ribA (GTP cyclohydrolase-2), Escherichia coli [P0A7I7]

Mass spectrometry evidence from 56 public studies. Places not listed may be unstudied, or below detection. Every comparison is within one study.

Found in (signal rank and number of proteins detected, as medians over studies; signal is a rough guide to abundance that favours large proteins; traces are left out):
  cultured cells (Escherichia coli with Escherichia virus T7) — #630 of 2700 (1 study)
  cultured cells (Escherichia coli with Escherichia phage hildybeyeler) — #680 of 2400 (1 study)
  cultured cells — #810 of 1900 (51 studies, middle half 600 to 1000)
  biofilm — #970 of 2100 (2 studies, 940 to 1000)
  cultured cells (Escherichia coli with Eggerthella lenta) — #900 of 1300 (1 study)

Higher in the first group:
  human serum vs RPMI medium, 2 h — Escherichia coli clinical strain MS14384 cells — 3.9x (n=6)
  nitroxoline-resistant mutant M1 vs wild type — Escherichia coli ATCC 25922 grown to early stationary phase in Mueller-Hinton broth — 1.9x (n=4)
  nitroxoline-resistant mutant M10 vs wild type — Escherichia coli ATCC 25922 grown to early stationary phase in Mueller-Hinton broth — 2.7x (n=4)
  EPEC-1 infection (2 h) vs uninfected — human SNU-C5 colorectal cancer cells — 12x (n=2)
  EPEC-2 infection (2 h) vs uninfected — human SNU-C5 colorectal cancer cells — 9.5x (n=2)
  EPEC-1 TirAA infection (2 h) vs uninfected — human SNU-C5 colorectal cancer cells — 13x (n=2)

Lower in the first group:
  90 min outgrowth vs stationary phase (0 min) — Escherichia coli K-12 cells growing in LB — 4.9x (n=2)
  recA deletion vs wild type, both treated with ciprofloxacin — Escherichia coli clinical isolate FI10 cultures in LB medium — 1.7x (n=6)